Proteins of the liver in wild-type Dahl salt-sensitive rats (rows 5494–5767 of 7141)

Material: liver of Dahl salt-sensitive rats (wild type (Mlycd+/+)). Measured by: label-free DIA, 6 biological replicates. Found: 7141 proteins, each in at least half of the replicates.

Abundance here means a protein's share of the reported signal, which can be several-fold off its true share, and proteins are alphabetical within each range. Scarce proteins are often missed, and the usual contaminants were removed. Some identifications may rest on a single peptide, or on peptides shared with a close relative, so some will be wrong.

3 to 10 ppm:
• A0A8I6AU21
• Adgra3, Adhesion G protein-coupled receptor A3
• Alg8, Alpha-1,3-glucosyltransferase
• Arhgap45, Rho GTPase activating protein 45
• Bmal1, Basic helix-loop-helix ARNT-like protein 1
• Bnip3, BCL2 interacting protein 3
• Bpnt2, Golgi-resident adenosine 3',5'-bisphosphate 3'-phosphatase
• Clock, Circadian locomoter output cycles protein kaput
• Cnot4, CCR4-NOT transcription complex subunit 4
• Cyp2u1, Cytochrome P450 2U1
• Dgkz, Diacylglycerol kinase zeta
• Dhx32, Putative pre-mRNA-splicing factor ATP-dependent RNA helicase DHX32
• Dipk1a, Divergent protein kinase domain 1A
• Dph7, Diphthine methyltransferase
• Ebna1bp2, EBNA1 binding protein 2
• Ephb4, Ephrin type-B receptor 4
• Fars2, Phenylalanine--tRNA ligase, mitochondrial
• Ghr, Growth hormone receptor
• Gnl3l, G protein nucleolar 3 like
• Golm1, Golgi membrane protein 1
• Heatr5a, HEAT repeat-containing protein 5B
• Hhex, Hematopoietically-expressed homeobox protein HHEX
• Ipo11, Importin-11
• Lmtk2, Serine/threonine-protein kinase LMTK2
• Map7d1, MAP7 domain-containing protein 1
• Masp1, Mannan-binding lectin serine protease 1
• Med12, Mediator complex subunit 12
• Micu3, Calcium uptake protein 3, mitochondrial
• Mrrf, Ribosome-recycling factor, mitochondrial
• Naa16, N(alpha)-acetyltransferase 16, NatA auxiliary subunit
• Nop10l1, Nucleolar protein 10
• P81827, Urinary protein 1
• Pan2, PAN2-PAN3 deadenylation complex catalytic subunit Pan2
• Pdp2, [Pyruvate dehydrogenase [acetyl-transferring]]-phosphatase 2, mitochondrial
• Plxna2, Plexin-A2
• Pop1, POP1 homolog, ribonuclease P/MRP subunit
• Ppp1r2, Protein phosphatase inhibitor 2
• Ptprs, Receptor-type tyrosine-protein phosphatase S
• Rab27b, Ras-related protein Rab-27B
• Sdcbp, Syntenin-1
• Sgpp1, Sphingosine-1-phosphate phosphatase 1
• Sh2d4a, SH2 domain-containing protein 4A
• Slc30a10, Solute carrier family 30, member 10
• Slc50a1, Sugar transporter SWEET1
• Taf5l1, TATA-box binding protein associated factor 5 like 1
• Tdrd3, Tudor domain-containing protein 3
• Tmed1, Transmembrane emp24 domain-containing protein 1
• Trim65, E3 ubiquitin-protein ligase TRIM65
• Trmt5, tRNA (guanine(37)-N1)-methyltransferase
• Ttc27, Tetratricopeptide repeat protein 27
• Ttl, Tubulin--tyrosine ligase
• Ube2j1, Ubiquitin-conjugating enzyme E2, J1
• Usp38, ubiquitinyl hydrolase 1
• Wbp1l, WW domain binding protein 1-like
• Zc3h7a, Zinc finger CCCH type containing 7 A
• Zdhhc5, Palmitoyltransferase ZDHHC5

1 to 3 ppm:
• 6430548M08Rikl, RIKEN cDNA 6430548M08 gene like
• A0A0G2KAD4
• A0A0U1RS29
• A0A8I5ZVU1
• A0A8I5ZWI8
• A0A8I5ZXX9
• AABR07034730.2, Ig-like domain-containing protein
• Abcb1, ATP-dependent translocase ABCB1
• Abi3bp, ABI family member 3 binding protein
• Adgre1, Adhesion G protein-coupled receptor E2
• Afap1l2, Actin filament associated protein 1-like 2
• Aftph, Aftiphilin
• Akap8l, A-kinase anchoring protein 8 like
• Alkbh7, Alpha-ketoglutarate-dependent dioxygenase alkB homolog 7, mitochondrial
• Ank3, Ankyrin-3
• Ap4b1, AP complex subunit beta
• Ap5z1, Adaptor related protein complex 5 subunit zeta 1
• App, Amyloid-beta precursor protein
• Asap2, ArfGAP with SH3 domain, ankyrin repeat and PH domain 2
• Atg4c, Cysteine protease
• Atp2a3, Sarcoplasmic/endoplasmic reticulum calcium ATPase 3
• B5DEG7
• Bcl9l, BCL9 like
• Bin2, Bridging integrator 2
• Birc2, RING-type E3 ubiquitin transferase
• Bms1, BMS1 ribosome biogenesis factor
• Borcs6, BLOC-1-related complex subunit 6
• Brat1, Integrator complex assembly factor BRAT1
• Brd3, Bromodomain containing 3
• Bud23, 18S rRNA (guanine-N(7))-methyltransferase
• Cacna2d1, Voltage-dependent calcium channel subunit alpha-2/delta-1
• Capn7, Calpain-7
• Ccdc127, Coiled-coil domain-containing protein 127
• Ccdc141, Coiled-coil domain-containing protein 141
• Cd9, CD9 antigen
• Cdk12, Cyclin-dependent kinase 12
• Cdk4, Cyclin-dependent kinase 4
• Cfap36, Cilia- and flagella-associated protein 36
• Cfi, Complement factor I
• Chd1, Chromodomain helicase DNA binding protein 1
• Cldn14, Claudin
• Clk3, Dual specificity protein kinase CLK3
• Clu, Clusterin
• Cmtm8, CKLF-like MARVEL transmembrane domain containing 8
• Commd4, COMM domain containing 4
• Crtap, Cartilage associated protein
• Cwc27, Spliceosome-associated protein CWC27 homolog
• Cyth2, Cytohesin-2
• D4A8F3
• D4A908
• Dapk2, Death-associated protein kinase 2
• Ddx27, Probable ATP-dependent RNA helicase DDX27
• Ddx49, Probable ATP-dependent RNA helicase DDX49
• Dhx35, Probable ATP-dependent RNA helicase DHX35
• Dnase1l3, Deoxyribonuclease gamma
• Eaf1, ELL associated factor 1
• Ell, Elongation factor for RNA polymerase II
• Elmo1, Engulfment and cell motility 1
• ENSRNOG00000070249, Globin domain-containing protein
• Ercc2, DNA 5'-3' helicase
• Erich5, Glutamate-rich 5
• Fan1, Fanconi-associated nuclease
• Fbxo9, F-box only protein 9
• Fibp, FGF1 intracellular binding protein
• Flt4, Vascular endothelial growth factor receptor 3
• Foxa2, Hepatocyte nuclear factor 3-beta
• Foxa3, Hepatocyte nuclear factor 3-gamma
• Ftsj1, Putative tRNA (cytidine(32)/guanosine(34)-2'-O)-methyltransferase
• Fyb1, FYN-binding protein 1
• Galnt17, Polypeptide N-acetylgalactosaminyltransferase
• Garem1, GRB2 associated regulator of MAPK1 subtype 1
• Gatb, Glutamyl-tRNA(Gln) amidotransferase subunit B, mitochondrial
• Gimap4, GTPase IMAP family member 4
• Glce, heparosan-N-sulfate-glucuronate 5-epimerase
• Gmpr2, GMP reductase
• Gpatch11, G patch domain-containing protein 11
• Gpm6a, Neuronal membrane glycoprotein M6-a
• Gpn3, GPN-loop GTPase 3
• Gsk3a, Glycogen synthase kinase-3 alpha
• Gucy1a2, Guanylate cyclase soluble subunit alpha-2
• Gzma, Granzyme A
• Gzmk, Granzyme K
• Hlcs, Holocarboxylase synthetase
• Hrc, Histidine rich calcium binding protein
• Ift20, Intraflagellar transport 20
• Ighmbp2, DNA-binding protein SMUBP-2
• Inip, SOSS complex subunit C
• Ints5, Integrator complex subunit 5
• Ints6, Integrator complex subunit 6
• Ip6k1, Inositol hexakisphosphate kinase 1
• Ipo13, Importin-13
• Irf2, Interferon regulatory factor
• Irf2bp1, Interferon regulatory factor 2 binding protein 1
• Itpkb, Inositol-trisphosphate 3-kinase B
• Krit1, Krev interaction trapped protein 1
• Leg1, Liver enriched gene 1
• Leng9, Leukocyte receptor cluster member 9
• Lifr, Leukemia inhibitory factor receptor
• Limd1, LIM domain-containing protein 1
• Lmbrd2, LMBR1 domain containing 2
• Lox, Protein-lysine 6-oxidase
• Loxl4, Lysyl oxidase homolog 4
• Lsm12, LSM12 homolog
• Malt1, Paracaspase
• Map2k5, Dual specificity mitogen-activated protein kinase kinase 5
• Max, Protein max
• Mcm3ap, Germinal-center associated nuclear protein
• Mcpt2, Mast cell protease 2
• Mdn1, Midasin
• Me3, Malic enzyme
• Med16, Mediator of RNA polymerase II transcription subunit 16
• Med24, Mediator of RNA polymerase II transcription subunit 24
• Minpp1, Multiple inositol polyphosphate phosphatase 1
• Mitd1, MIT domain-containing protein 1
• Mmp14, Matrix metalloproteinase-14
• Mrpl27, Mitochondrial ribosomal protein L27
• Mtfmt, Methionyl-tRNA formyltransferase, mitochondrial
• N4bp2, NEDD4 binding protein 2
• Naa20, N-alpha-acetyltransferase 20
• Nat10, RNA cytidine acetyltransferase
• Nelfb, Negative elongation factor complex member B
• Nelfcd, Negative elongation factor complex member C/D
• Nfix, Nuclear factor 1
• Nom1, Nucleolar MIF4G domain-containing protein 1
• Ntmt1, N-terminal Xaa-Pro-Lys N-methyltransferase 1
• Nubp1, Cytosolic Fe-S cluster assembly factor NUBP1
• Oxct1, Succinyl-CoA:3-ketoacid coenzyme A transferase 1, mitochondrial
• Pfkm, ATP-dependent 6-phosphofructokinase, muscle type
• Pgam2, Phosphoglycerate mutase 2
• Pja2, E3 ubiquitin-protein ligase Praja-2
• Pnisr, PNN interacting serine and arginine rich protein
• Prorp, Mitochondrial ribonuclease P catalytic subunit
• Prrc2b, Proline-rich coiled-coil 2B
• Psen2, Presenilin-2
• Psmd10, 26S proteasome non-ATPase regulatory subunit 10
• Ptar1, Protein prenyltransferase alpha subunit repeat containing 1
• Pycr2, Pyrroline-5-carboxylate reductase 2
• Q0Z843
• Q5U2Z4
• Q5XIN4
• R3hdm1, R3H domain containing 1
• Rab34, Ras-related protein Rab-34
• Rab3a, Ras-related protein Rab-3A
• Rab3il1, Guanine nucleotide exchange factor for Rab-3A
• Ranbp9, RAN binding protein 9
• Rasa3, Ras GTPase-activating protein 3
• Rbfa, Ribosome binding factor A
• Rbm33, RNA-binding protein 33
• Retreg2, Reticulophagy regulator 2
• Rin3, Ras and Rab interactor 3
• Rnf31, RBR-type E3 ubiquitin transferase
• Rpap1, RNA polymerase II-associated protein 1
• Rsf1, Remodeling and spacing factor 1
• Rsl24d1, Probable ribosome biogenesis protein RLP24
• Rxrg, Retinoic acid receptor RXR-gamma
• Sdr42e1, Short chain dehydrogenase/reductase family 42E, member 1
• Septin6, Septin
• Serac1, Protein SERAC1
• Serpinb6b, Serine (or cysteine) peptidase inhibitor, clade B, member 6b
• Sh2b1, SH2B adapter protein 1
• Slain2, SLAIN motif family, member 2
• Slmap, Sarcolemmal membrane-associated protein
• Smad4, Mothers against decapentaplegic homolog 4
• Smg1, Serine/threonine-protein kinase SMG1
• Sntb1, Beta-1-syntrophin
• Snx30, Sorting nexin-30
• Sos1, SOS Ras/Rac guanine nucleotide exchange factor 1
• Specc1l, Cytospin-A
• Spg11, SPG11 vesicle trafficking associated, spatacsin
• Spn, Leukosialin
• Spty2d1, Protein SPT2 homolog
• Srrm1, Serine and arginine repetitive matrix 1
• Stag2, Cohesin subunit SA
• Stfa2l2, Stefin A2-like 2
• Swi5, DNA repair protein SWI5 homolog
• Syde2, Synapse defective Rho GTPase homolog 2
• Tada1, Transcriptional adapter 1
• Tax1bp1, Tax1-binding protein 1 homolog
• Tbl3, Transducin beta-like protein 3
• Tbxas1, Thromboxane-A synthase
• Tcof1, Treacle ribosome biogenesis factor 1
• Tfb1m, Dimethyladenosine transferase 1, mitochondrial
• Tigar, Fructose-2,6-bisphosphatase TIGAR
• Tmcc3, Transmembrane and coiled-coil domain family 3
• Tmem131, Transmembrane protein 131
• Tmem41a, Transmembrane protein 41a
• Tomm40l, Mitochondrial import receptor subunit TOM40B
• Trappc9, Trafficking protein particle complex subunit 9
• Trdmt1, tRNA (cytosine(38)-C(5))-methyltransferase
• Treml1, Triggering receptor expressed on myeloid cells-like 1
• Trex1, exodeoxyribonuclease III
• Trhde, Thyrotropin-releasing hormone-degrading ectoenzyme
• Trim24, RING-type E3 ubiquitin transferase
• Trir, Telomerase RNA component interacting RNase
• Tsen34, tRNA-splicing endonuclease subunit Sen34
• Tsen54, tRNA splicing endonuclease subunit 54
• Tspan14, Tetraspanin
• Tulp3, Tubby-like protein
• Tyw5, tRNA-yW synthesizing protein 5
• Uap1l1, UDP-N-acetylhexosamine pyrophosphorylase-like protein 1
• Ubap1, Ubiquitin-associated protein 1
• Unc93b1, Protein unc-93 homolog B1
• Usp12/Usp46, Ubiquitin carboxyl-terminal hydrolase 12
• Usp33, Ubiquitin carboxyl-terminal hydrolase
• Usp42, Ubiquitin carboxyl-terminal hydrolase 42
• Vwf, von Willebrand factor
• Was, Actin nucleation-promoting factor WAS
• Wfdc2, WAP four-disulfide core domain protein 2
• Zbtb7b, Zinc finger and BTB domain-containing protein 7B
• Zc3h7b, Zinc finger CCCH-type containing 7B
• Zdhhc17, Palmitoyltransferase ZDHHC17
• Zfp281, Zinc finger protein 281
• Zfp318, Zinc finger protein 318
• Zmiz2, Zinc finger, MIZ-type containing 2
• Znf622, Cytoplasmic 60S subunit biogenesis factor ZNF622
• Znf652, Zinc finger protein 652
• Zng1, Zinc-regulated GTPase metalloprotein activator 1
• Znrf1, E3 ubiquitin-protein ligase ZNRF1